PF3D7_1332400, Nucleotidyltransferase, putative, Plasmodium falciparum

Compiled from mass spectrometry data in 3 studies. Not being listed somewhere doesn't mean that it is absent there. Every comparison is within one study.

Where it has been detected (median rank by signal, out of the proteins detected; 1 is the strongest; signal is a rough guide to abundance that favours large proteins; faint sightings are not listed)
cultured cells [#1700 of 3800 (2 studies, 1200 to 2200)]
asexual blood stage (Plasmodium falciparum with Homo sapiens) [#2900 of 5900 (1 study)]
gametocytes [#2900 of 4300 (1 study)]